# Protein content of wild-type C57BL/6J mouse hearts (rows 1–301 of 905)

Whole hearts from wild-type C57BL/6J mice were homogenized in urea and analysed by label-free data-independent acquisition mass spectrometry. These animals were the normal controls in a study of cardiomyopathy caused by loss of Ant1, the heart-muscle isoform of the mitochondrial ADP/ATP carrier.

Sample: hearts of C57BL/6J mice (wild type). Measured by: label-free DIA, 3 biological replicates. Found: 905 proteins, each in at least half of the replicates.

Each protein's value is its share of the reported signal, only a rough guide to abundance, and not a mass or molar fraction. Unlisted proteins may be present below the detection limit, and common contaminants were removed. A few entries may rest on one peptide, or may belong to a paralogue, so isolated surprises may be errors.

| gene | protein name | abundance (ppm) | found in |
| --- | --- | --- | --- |
| Hba-a1 | Alpha globin 1 | 110000 | 3/3 |
| Myh6 | Myosin-6 | 47000 | 3/3 |
| Hbb-bs | Beta-globin | 44000 | 3/3 |
| Fabp3 | Fatty acid-binding protein, heart | 42000 | 3/3 |
| Acta1 | Actin, alpha skeletal muscle | 32000 | 3/3 |
| Idh2 | Isocitrate dehydrogenase [NADP], mitochondrial | 32000 | 3/3 |
| Atp5f1a | ATP synthase F(1) complex subunit alpha, mitochondrial | 26000 | 3/3 |
| Myl3 | Myosin light chain 3 | 25000 | 3/3 |
| Mb | Myoglobin | 22000 | 3/3 |
| Mdh2 | Malate dehydrogenase, mitochondrial | 17000 | 3/3 |
| Cycs | Cytochrome c, somatic | 15000 | 3/3 |
| Mdh1 | Malate dehydrogenase, cytoplasmic | 13000 | 3/3 |
| Got2 | Aspartate aminotransferase, mitochondrial | 13000 | 3/3 |
| Atp5f1b | ATP synthase F(1) complex catalytic subunit beta, mitochondrial | 12000 | 3/3 |
| Alb | Albumin | 11000 | 3/3 |
| Hadha | Trifunctional enzyme subunit alpha, mitochondrial | 11000 | 3/3 |
| Myl2 | Myosin regulatory light chain 2, ventricular/cardiac muscle isoform | 8400 | 3/3 |
| Slc25a11 | Mitochondrial 2-oxoglutarate/malate carrier protein | 8400 | 3/3 |
| Slc25a4 | ADP/ATP translocase 1 | 8100 | 3/3 |
| Dlst | Dihydrolipoyllysine-residue succinyltransferase component of 2-oxoglutarate dehydrogenase complex, mitochondrial | 7900 | 3/3 |
| Ckmt2 | Creatine kinase S-type, mitochondrial | 7300 | 3/3 |
| Ldhb | L-lactate dehydrogenase B chain | 7300 | 3/3 |
| Acsl1 | Long-chain-fatty-acid--CoA ligase 1 | 7200 | 3/3 |
| Acaa2 | 3-ketoacyl-CoA thiolase, mitochondrial | 7100 | 3/3 |
| H2ac20/Hist2h2aa1 | Histone H2A type 2-C | 5400 | 3/3 |
| Pdha1 | Pyruvate dehydrogenase E1 component subunit alpha, somatic form, mitochondrial | 5300 | 3/3 |
| Atp5po | ATP synthase peripheral stalk subunit OSCP, mitochondrial | 5300 | 3/3 |
| Ndufb1 | NADH dehydrogenase [ubiquinone] 1 beta subcomplex subunit 1 | 5200 | 3/3 |
| Eef1a2 | Elongation factor 1-alpha 2 | 5200 | 3/3 |
| Gapdh | Glyceraldehyde-3-phosphate dehydrogenase | 5100 | 3/3 |
| Tpm1 | Tropomyosin alpha-1 chain | 5100 | 3/3 |
| Actn2 | Alpha-actinin-2 | 5000 | 3/3 |
| Acadm | Medium-chain specific acyl-CoA dehydrogenase, mitochondrial | 4900 | 3/3 |
| Hadhb | Trifunctional enzyme subunit beta, mitochondrial | 4700 | 3/3 |
| Atp2a2 | Sarcoplasmic/endoplasmic reticulum calcium ATPase 2 | 4600 | 3/3 |
| Uqcrfs1 | Cytochrome b-c1 complex subunit Rieske, mitochondrial | 4500 | 3/3 |
| Slc25a3 | Solute carrier family 25 member 3 | 4200 | 3/3 |
| Prdx5 | Peroxiredoxin-5, mitochondrial | 4000 | 3/3 |
| Got1 | Aspartate aminotransferase, cytoplasmic | 4000 | 3/3 |
| Serpina1d | Alpha-1-antitrypsin 1-4 | 4000 | 3/3 |
| Cs | Citrate synthase, mitochondrial | 3800 | 3/3 |
| Aco2 | Aconitate hydratase, mitochondrial | 3600 | 3/3 |
| Acadl | Long-chain specific acyl-CoA dehydrogenase, mitochondrial | 3600 | 3/3 |
| Bdh1 | D-beta-hydroxybutyrate dehydrogenase, mitochondrial | 3500 | 3/3 |
| Etfa | Electron transfer flavoprotein subunit alpha, mitochondrial | 3400 | 3/3 |
| Ogdh | 2-oxoglutarate dehydrogenase complex component E1 | 3400 | 3/3 |
| Cox6b1 | Cytochrome c oxidase subunit 6B1 | 3400 | 3/3 |
| Ndufa9 | NADH dehydrogenase [ubiquinone] 1 alpha subcomplex subunit 9, mitochondrial | 3100 | 3/3 |
| Mtco2 | Cytochrome c oxidase subunit 2 | 3000 | 3/3 |
| Phf20l1 | PHD finger protein 20-like protein 1 | 3000 | 3/3 |
| Des | Desmin | 3000 | 3/3 |
| Ndufs3 | NADH dehydrogenase [ubiquinone] iron-sulfur protein 3, mitochondrial | 2900 | 3/3 |
| Eci1 | Enoyl-CoA delta isomerase 1, mitochondrial | 2900 | 3/3 |
| Idh3g | Isocitrate dehydrogenase [NAD] subunit gamma 1, mitochondrial | 2800 | 3/3 |
| Cox5a | Cytochrome c oxidase subunit 5A, mitochondrial | 2800 | 3/3 |
| Csrp3 | Cysteine and glycine-rich protein 3 | 2800 | 3/3 |
| Srl | Sarcalumenin | 2700 | 3/3 |
| Apob | Apolipoprotein B-100 | 2700 | 3/3 |
| Cped1 | Cadherin-like and PC-esterase domain containing 1 | 2700 | 3/3 |
| Tnni3 | Troponin I, cardiac muscle | 2500 | 3/3 |
| Acadvl | Very long-chain specific acyl-CoA dehydrogenase, mitochondrial | 2500 | 3/3 |
| Cox6c | Cytochrome c oxidase subunit 6C | 2500 | 3/3 |
| Uqcrc2 | Cytochrome b-c1 complex subunit 2, mitochondrial | 2400 | 3/3 |
| Nnt | NAD(P) transhydrogenase, mitochondrial | 2400 | 3/3 |
| Atp5mg | ATP synthase F(0) complex subunit g, mitochondrial | 2300 | 3/3 |
| Gatd3 | Glutamine amidotransferase-like class 1 domain-containing protein 3, mitochondrial | 2300 | 3/3 |
| Nme2 | Nucleoside diphosphate kinase B | 2200 | 3/3 |
| Sdha | Succinate dehydrogenase [ubiquinone] flavoprotein subunit, mitochondrial | 2200 | 3/3 |
| Hsd17b10 | 3-hydroxyacyl-CoA dehydrogenase type-2 | 2200 | 3/3 |
| Fh | Fumarate hydratase, mitochondrial | 2200 | 3/3 |
| Etfb | Electron transfer flavoprotein subunit beta | 2200 | 3/3 |
| Ak1 | Adenylate kinase isoenzyme 1 | 2200 | 3/3 |
| Tnnt2 | Troponin T, cardiac muscle | 2200 | 3/3 |
| Dlat | Dihydrolipoyllysine-residue acetyltransferase component of pyruvate dehydrogenase complex, mitochondrial | 2100 | 3/3 |
| Mybpc3 | Myosin-binding protein C, cardiac-type | 2100 | 3/3 |
| Vdac1 | Non-selective voltage-gated ion channel VDAC1 | 2100 | 3/3 |
| Vdac2 | Non-selective voltage-gated ion channel VDAC2 | 2000 | 3/3 |
| Cox7a1 | Cytochrome c oxidase subunit 7A1, mitochondrial | 2000 | 3/3 |
| Ndufv1 | NADH dehydrogenase [ubiquinone] flavoprotein 1, mitochondrial | 2000 | 3/3 |
| Cox4i1 | Cytochrome c oxidase subunit 4 isoform 1, mitochondrial | 1900 | 3/3 |
| Pzp | Pregnancy zone protein | 1900 | 3/3 |
| Ckm | Creatine kinase M-type | 1900 | 3/3 |
| Acat1 | Acetyl-CoA acetyltransferase, mitochondrial | 1900 | 3/3 |
| Hspa9 | Stress-70 protein, mitochondrial | 1900 | 3/3 |
| Cox7c | Cytochrome c oxidase subunit 7C, mitochondrial | 1800 | 3/3 |
| Ldb3 | LIM domain-binding protein 3 | 1800 | 3/3 |
| Myl4 | Myosin light chain 4 | 1800 | 3/3 |
| Mtch2 | Mitochondrial carrier homolog 2 | 1800 | 3/3 |
| Suclg1 | Succinate--CoA ligase [ADP/GDP-forming] subunit alpha, mitochondrial | 1800 | 3/3 |
| Apoa1 | Apolipoprotein A-I | 1700 | 3/3 |
| Cox5b | Cytochrome c oxidase subunit 5B, mitochondrial | 1700 | 3/3 |
| Ndufa10 | NADH dehydrogenase [ubiquinone] 1 alpha subcomplex subunit 10, mitochondrial | 1700 | 3/3 |
| Abca8a | ABC-type organic anion transporter ABCA8A | 1700 | 3/3 |
| Ca2 | Carbonic anhydrase 2 | 1600 | 3/3 |
| Myom2 | Myomesin 2 | 1600 | 3/3 |
| Akr1b1 | Aldo-keto reductase family 1 member B1 | 1600 | 3/3 |
| Myom1 | Myomesin-1 | 1600 | 3/3 |
| Idh3a | Isocitrate dehydrogenase [NAD] subunit alpha, mitochondrial | 1600 | 3/3 |
| Tf | Serotransferrin | 1500 | 3/3 |
| Atp5f1d | ATP synthase F(1) complex subunit delta, mitochondrial | 1500 | 3/3 |
| H2bc7/H2bc14/H2bc3/… | Histone H2B type 1-F/J/L | 1500 | 3/3 |
| Pcca | Propionyl-CoA carboxylase alpha chain, mitochondrial | 1500 | 3/3 |
| Atp5f1c | ATP synthase F(1) complex subunit gamma, mitochondrial | 1500 | 3/3 |
| H4c1 | Histone H4 | 1500 | 3/3 |
| Crocc | Rootletin | 1400 | 3/3 |
| Pkm | Pyruvate kinase PKM | 1400 | 3/3 |
| Lgals1 | Galectin-1 | 1400 | 3/3 |
| Uqcrc1 | Cytochrome b-c1 complex subunit 1, mitochondrial | 1400 | 3/3 |
| Decr1 | 2,4-dienoyl-CoA reductase [(3E)-enoyl-CoA-producing], mitochondrial | 1400 | 3/3 |
| Nipsnap2 | Protein NipSnap homolog 2 | 1400 | 3/3 |
| Cyc1 | Cytochrome c1, heme protein, mitochondrial | 1400 | 3/3 |
| Hspd1 | 60 kDa heat shock protein, mitochondrial | 1400 | 3/3 |
| Atp1b1 | Sodium/potassium-transporting ATPase subunit beta-1 | 1400 | 3/3 |
| Ndufs1 | NADH-ubiquinone oxidoreductase 75 kDa subunit, mitochondrial | 1300 | 3/3 |
| Eno3 | Beta-enolase | 1300 | 3/3 |
| Acads | Short-chain specific acyl-CoA dehydrogenase, mitochondrial | 1300 | 3/3 |
| Pdhb | Pyruvate dehydrogenase E1 component subunit beta, mitochondrial | 1300 | 3/3 |
| Atp5pd | ATP synthase peripheral stalk subunit d, mitochondrial | 1300 | 3/3 |
| Ywhag | 14-3-3 protein gamma | 1300 | 3/3 |
| Dld | Dihydrolipoyl dehydrogenase, mitochondrial | 1200 | 3/3 |
| Sucla2 | Succinate--CoA ligase [ADP-forming] subunit beta, mitochondrial | 1200 | 3/3 |
| Aldoa | Fructose-bisphosphate aldolase A | 1200 | 3/3 |
| Serpina1e | Alpha-1-antitrypsin 1-5 | 1200 | 3/3 |
| Trim30b | Tripartite motif-containing 30B | 1200 | 3/3 |
| Pygm | Glycogen phosphorylase, muscle form | 1200 | 3/3 |
| Echs1 | Enoyl-CoA hydratase, mitochondrial | 1100 | 3/3 |
| Sod1 | Superoxide dismutase [Cu-Zn] | 1100 | 3/3 |
| Homez | Homeodomain leucine zipper-encoding gene | 1000 | 3/3 |
| Tuba4a | Tubulin alpha-4A chain | 1000 | 3/3 |
| Sod2 | Superoxide dismutase [Mn], mitochondrial | 1000 | 3/3 |
| Serpina3k | Serine protease inhibitor A3K | 1000 | 3/3 |
| Hspa8 | Heat shock cognate 71 kDa protein | 1000 | 3/3 |
| Ndufb6 | NADH dehydrogenase [ubiquinone] 1 beta subcomplex subunit 6 | 990 | 3/3 |
| Ldha | L-lactate dehydrogenase A chain | 970 | 3/3 |
| Nppa | Natriuretic peptides A | 960 | 3/3 |
| Sdhb | Succinate dehydrogenase [ubiquinone] iron-sulfur subunit, mitochondrial | 960 | 3/3 |
| Ubb/Ubc/Rps27a/… | Polyubiquitin-B | 950 | 3/3 |
| Atp5pb | ATP synthase peripheral stalk subunit b, mitochondrial | 950 | 3/3 |
| Tufm | Elongation factor Tu, mitochondrial | 930 | 3/3 |
| Myoz2 | Myozenin-2 | 920 | 3/3 |
| Fabp4 | Fatty acid-binding protein, adipocyte | 920 | 3/3 |
| Tubb5 | Tubulin beta-5 chain | 910 | 3/3 |
| Actg2 | Actin, gamma-enteric smooth muscle | 910 | 3/3 |
| Acot2 | Acyl-coenzyme A thioesterase 2, mitochondrial | 900 | 3/3 |
| Ndufs2 | NADH dehydrogenase [ubiquinone] iron-sulfur protein 2, mitochondrial | 890 | 3/3 |
| Hadh | Hydroxyacyl-coenzyme A dehydrogenase, mitochondrial | 870 | 3/3 |
| Prdx2 | Peroxiredoxin-2 | 870 | 3/3 |
| Ndufa6 | NADH dehydrogenase [ubiquinone] 1 alpha subcomplex subunit 6 | 860 | 3/3 |
| Cnrip1 | CB1 cannabinoid receptor-interacting protein 1 | 860 | 3/3 |
| Atp5mf | ATP synthase F(0) complex subunit f, mitochondrial | 830 | 3/3 |
| Tpi1 | Triosephosphate isomerase | 820 | 3/3 |
| Uqcr10 | Cytochrome b-c1 complex subunit 9 | 810 | 3/3 |
| Ech1 | Delta(3,5)-Delta(2,4)-dienoyl-CoA isomerase, mitochondrial | 810 | 3/3 |
| Hpx | Hemopexin | 810 | 3/3 |
| Slc25a20 | Mitochondrial carnitine/acylcarnitine carrier protein | 800 | 3/3 |
| Actb/Actg1 | Actin, cytoplasmic 1 | 790 | 3/3 |
| Cryab | Alpha-crystallin B chain | 780 | 3/3 |
| Sdhc | Succinate dehydrogenase cytochrome b560 subunit, mitochondrial | 770 | 3/3 |
| Atp5mk | ATP synthase F(0) complex subunit k, mitochondrial | 760 | 3/3 |
| Myh13 | Myosin, heavy polypeptide 13, skeletal muscle | 750 | 2/3 |
| Oxct1 | Succinyl-CoA:3-ketoacid coenzyme A transferase 1, mitochondrial | 750 | 3/3 |
| Park7 | Parkinson disease protein 7 homolog | 750 | 3/3 |
| Prdx3 | Thioredoxin-dependent peroxide reductase, mitochondrial | 740 | 3/3 |
| Cpt1b | Carnitine O-palmitoyltransferase 1, muscle isoform | 740 | 3/3 |
| Phb1 | Prohibitin 1 | 710 | 3/3 |
| Apoa2 | Apolipoprotein A-II | 700 | 3/3 |
| Vdac3 | Non-selective voltage-gated ion channel VDAC3 | 700 | 3/3 |
| Coq9 | Ubiquinone biosynthesis protein COQ9, mitochondrial | 700 | 3/3 |
| Gstm1 | Glutathione S-transferase Mu 1 | 690 | 3/3 |
| Slc25a12 | Electrogenic aspartate/glutamate antiporter SLC25A12, mitochondrial | 690 | 3/3 |
| Scp2 | Sterol carrier protein 2 | 690 | 3/3 |
| Ivd | Isovaleryl-CoA dehydrogenase, mitochondrial | 690 | 3/3 |
| Slc25a13 | Electrogenic aspartate/glutamate antiporter SLC25A13, mitochondrial | 680 | 3/3 |
| Pdk2 | [Pyruvate dehydrogenase (acetyl-transferring)] kinase isozyme 2, mitochondrial | 680 | 3/3 |
| Acot13 | Acyl-coenzyme A thioesterase 13 | 680 | 3/3 |
| Hip1r | Huntingtin-interacting protein 1-related protein | 680 | 3/3 |
| Cttn | Src substrate cortactin | 670 | 3/3 |
| Akr1b7/Akr1b8 | Aldo-keto reductase family 1 member B7 | 670 | 2/3 |
| Acad10 | Acyl-CoA dehydrogenase family member 10 | 670 | 3/3 |
| Slc4a1 | Band 3 anion transport protein | 670 | 3/3 |
| Hsp90ab1 | Heat shock protein HSP 90-beta | 660 | 3/3 |
| Abcb6 | ATP-binding cassette sub-family B member 6 | 640 | 2/3 |
| Ndufv2 | NADH dehydrogenase [ubiquinone] flavoprotein 2, mitochondrial | 640 | 3/3 |
| Pfn1 | Profilin-1 | 620 | 3/3 |
| Pebp1 | Phosphatidylethanolamine-binding protein 1 | 620 | 3/3 |
| Atp5me | ATP synthase F(0) complex subunit e, mitochondrial | 610 | 3/3 |
| Ndrg2 | Protein NDRG2 | 610 | 3/3 |
| Pygb | Glycogen phosphorylase, brain form | 610 | 3/3 |
| Mccc2 | Methylcrotonoyl-CoA carboxylase beta chain, mitochondrial | 590 | 3/3 |
| Tpm2 | Tropomyosin beta chain | 590 | 2/3 |
| C5 | Complement C5 | 590 | 3/3 |
| Idh3b | Isocitrate dehydrogenase | 590 | 3/3 |
| Etfdh | Electron transfer flavoprotein-ubiquinone oxidoreductase, mitochondrial | 580 | 3/3 |
| Mtatp8 | ATP synthase F(0) complex subunit 8 | 580 | 3/3 |
| Auh | Methylglutaconyl-CoA hydratase, mitochondrial | 560 | 3/3 |
| Lrpprc | Leucine-rich PPR motif-containing protein, mitochondrial | 560 | 3/3 |
| Man1a2 | Mannosyl-oligosaccharide 1,2-alpha-mannosidase IB | 560 | 3/3 |
| H1-4 | Histone H1.4 | 560 | 3/3 |
| Aldh4a1 | Delta-1-pyrroline-5-carboxylate dehydrogenase, mitochondrial | 550 | 3/3 |
| Ndufa4 | Cytochrome c oxidase subunit NDUFA4 | 550 | 3/3 |
| Hk1 | Hexokinase-1 | 550 | 3/3 |
| Ndufb10 | NADH dehydrogenase [ubiquinone] 1 beta subcomplex subunit 10 | 550 | 3/3 |
| Eef2 | Elongation factor 2 | 550 | 3/3 |
| Ndufb4 | NADH dehydrogenase [ubiquinone] 1 beta subcomplex subunit 4 | 540 | 3/3 |
| Prdx1 | Peroxiredoxin-1 | 540 | 3/3 |
| Anxa6 | Annexin A6 | 540 | 3/3 |
| Ndufc2 | NADH dehydrogenase [ubiquinone] 1 subunit C2 | 540 | 3/3 |
| Ssty1 | Y-linked testis-specific protein 1 | 530 | 2/3 |
| Glo1 | Lactoylglutathione lyase | 530 | 3/3 |
| Nyx | Nyctalopin | 530 | 3/3 |
| Anxa5 | Annexin A5 | 530 | 3/3 |
| Pgam2 | Phosphoglycerate mutase 2 | 520 | 3/3 |
| Gcdh | Glutaryl-CoA dehydrogenase, mitochondrial | 520 | 3/3 |
| Ttn | Titin | 510 | 3/3 |
| Immt | MICOS complex subunit Mic60 | 510 | 3/3 |
| Ndufa2 | NADH dehydrogenase [ubiquinone] 1 alpha subcomplex subunit 2 | 510 | 3/3 |
| Cpt2 | Carnitine O-palmitoyltransferase 2, mitochondrial | 510 | 3/3 |
| Ndufb5 | NADH dehydrogenase [ubiquinone] 1 beta subcomplex subunit 5, mitochondrial | 500 | 3/3 |
| Mtnd1 | NADH-ubiquinone oxidoreductase chain 1 | 490 | 3/3 |
| Mgst3 | Glutathione S-transferase 3, mitochondrial | 490 | 3/3 |
| Flnc | Filamin-C | 490 | 3/3 |
| Gsto1 | Glutathione S-transferase omega-1 | 480 | 3/3 |
| Gpi | Glucose-6-phosphate isomerase | 480 | 3/3 |
| Tln1 | Talin-1 | 480 | 3/3 |
| Atp5f1e | ATP synthase F(1) complex subunit epsilon, mitochondrial | 480 | 3/3 |
| Myl7 | Myosin regulatory light chain 2, atrial isoform | 480 | 3/3 |
| Vim | Vimentin | 480 | 3/3 |
| Tuba1a | Tubulin alpha-1A chain | 470 | 3/3 |
| Vwa8 | von Willebrand factor A domain-containing protein 8 | 460 | 3/3 |
| Uqcrq | Cytochrome b-c1 complex subunit 8 | 460 | 3/3 |
| Ndufa13 | NADH dehydrogenase [ubiquinone] 1 alpha subcomplex subunit 13 | 460 | 3/3 |
| Ndufa12 | NADH dehydrogenase [ubiquinone] 1 alpha subcomplex subunit 12 | 460 | 3/3 |
| Atp5pf | ATP synthase peripheral stalk subunit F6, mitochondrial | 450 | 3/3 |
| Mtnd5 | NADH-ubiquinone oxidoreductase chain 5 | 450 | 3/3 |
| Casq2 | Calsequestrin-2 | 450 | 3/3 |
| Vcp | Transitional endoplasmic reticulum ATPase | 450 | 3/3 |
| Crat | Carnitine O-acetyltransferase | 440 | 3/3 |
| Bcat2 | Branched-chain-amino-acid aminotransferase, mitochondrial | 440 | 3/3 |
| Gstk1 | Glutathione S-transferase kappa 1 | 430 | 3/3 |
| Fhl2 | Four and a half LIM domains protein 2 | 430 | 3/3 |
| Pdhx | Pyruvate dehydrogenase protein X component, mitochondrial | 420 | 3/3 |
| Myh7 | Myosin-7 | 420 | 3/3 |
| Tmod1 | Tropomodulin-1 | 420 | 3/3 |
| Eno1 | Alpha-enolase | 420 | 3/3 |
| Mug1 | Murinoglobulin-1 | 410 | 3/3 |
| Apoo | MICOS complex subunit Mic26 | 410 | 3/3 |
| Myh3 | Myosin-3 | 410 | 3/3 |
| Hk2 | Hexokinase-2 | 400 | 3/3 |
| Hsd17b8 | (3R)-3-hydroxyacyl-CoA dehydrogenase | 390 | 3/3 |
| Aldh2 | Aldehyde dehydrogenase, mitochondrial | 390 | 3/3 |
| Hspe1 | 10 kDa heat shock protein, mitochondrial | 390 | 3/3 |
| Uqcrh | Cytochrome b-c1 complex subunit 6, mitochondrial | 390 | 3/3 |
| Ndufs6 | NADH dehydrogenase [ubiquinone] iron-sulfur protein 6, mitochondrial | 380 | 3/3 |
| Pgm1 | Phosphoglucomutase-1 | 380 | 3/3 |
| Pgk1 | Phosphoglycerate kinase 1 | 380 | 3/3 |
| Ramp2 | Receptor (calcitonin) activity modifying protein 2 | 370 | 2/3 |
| Ndufa8 | NADH dehydrogenase [ubiquinone] 1 alpha subcomplex subunit 8 | 370 | 3/3 |
| Cd36 | Platelet glycoprotein 4 | 360 | 3/3 |
| Rasal3 | RAS protein activator like-3 | 350 | 3/3 |
| Tnnc1 | Troponin C, slow skeletal and cardiac muscles | 350 | 3/3 |
| Atp1a1 | Sodium/potassium-transporting ATPase subunit alpha-1 | 350 | 3/3 |
| Ndufs4 | NADH dehydrogenase [ubiquinone] iron-sulfur protein 4, mitochondrial | 350 | 3/3 |
| Myh8 | Myosin-8 | 350 | 3/3 |
| Actn4 | Alpha-actinin-4 | 350 | 3/3 |
| Vps13c | Intermembrane lipid transfer protein VPS13C | 350 | 3/3 |
| Hbb-b2 | Hemoglobin subunit beta-2 | 340 | 3/3 |
| Dsp | Desmoplakin | 340 | 3/3 |
| Ndufs7 | NADH dehydrogenase [ubiquinone] iron-sulfur protein 7, mitochondrial | 340 | 3/3 |
| Aldh6a1 | Methylmalonate-semialdehyde/malonate-semialdehyde dehydrogenase [acylating], mitochondrial | 330 | 3/3 |
| Macrod1 | ADP-ribose glycohydrolase MACROD1 | 330 | 3/3 |
| Oat | Ornithine aminotransferase, mitochondrial | 320 | 3/3 |
| Rtn4ip1 | NAD(P)H oxidoreductase RTN4IP1, mitochondrial | 320 | 3/3 |
| Ndufb3 | NADH dehydrogenase [ubiquinone] 1 beta subcomplex subunit 3 | 320 | 3/3 |
| Ndufa3 | NADH dehydrogenase [ubiquinone] 1 alpha subcomplex subunit 3 | 320 | 3/3 |
| Adk | Adenosine kinase | 320 | 3/3 |
| Nek1 | Serine/threonine-protein kinase Nek1 | 310 | 3/3 |
| Selenbp1 | Methanethiol oxidase | 310 | 3/3 |
| Sirt3 | NAD-dependent protein deacetylase sirtuin-3 | 310 | 3/3 |
| H1-0 | Histone H1.0 | 310 | 3/3 |
| Acss1 | Acetyl-coenzyme A synthetase 2-like, mitochondrial | 310 | 3/3 |
| Arhgdia | Rho GDP-dissociation inhibitor 1 | 310 | 3/3 |
| Ugp2 | UTP--glucose-1-phosphate uridylyltransferase | 300 | 3/3 |
| Cdh13 | Cadherin-13 | 300 | 3/3 |
| Igkc | Immunoglobulin kappa constant | 300 | 3/3 |
| Idh1 | Isocitrate dehydrogenase [NADP] cytoplasmic | 300 | 3/3 |
| Ces1c | Carboxylesterase 1C | 300 | 3/3 |
| Ryr2 | Ryanodine receptor 2 | 290 | 3/3 |
| Or5h19 | Olfactory receptor 5H19 | 290 | 2/3 |
| Dbt | Lipoamide acyltransferase component of branched-chain alpha-keto acid dehydrogenase complex, mitochondrial | 290 | 3/3 |
| Ephx2 | Bifunctional epoxide hydrolase 2 | 290 | 3/3 |
| Slc25a31 | ADP/ATP translocase 4 | 290 | 3/3 |
| Mtx2 | Metaxin-2 | 290 | 3/3 |
| Pfkm | ATP-dependent 6-phosphofructokinase, muscle type | 280 | 3/3 |
| Cox20 | Cytochrome c oxidase assembly protein COX20, mitochondrial | 280 | 3/3 |
| Trim50 | E3 ubiquitin-protein ligase TRIM50 | 280 | 3/3 |
| Mpc2 | Mitochondrial pyruvate carrier 2 | 280 | 3/3 |
| Plec | Plectin | 270 | 3/3 |
| C3 | Complement C3 | 270 | 3/3 |
| Ighm | Immunoglobulin heavy constant mu | 270 | 3/3 |
| Pcbp1 | Poly(rC)-binding protein 1 | 260 | 3/3 |
| Rpl12 | Large ribosomal subunit protein uL11 | 260 | 2/3 |

Cardiac sarcomere proteins (Myh6, Myl3, Myl2, Actn2), myoglobin, heart fatty-acid-binding protein and enzymes of the citric acid cycle, fatty-acid oxidation and ATP synthesis rank high, which fits the heart's heavy reliance on mitochondrial oxidative metabolism. Hemoglobin, albumin and alpha-1-antitrypsin are also prominent, probably because the hearts contain blood.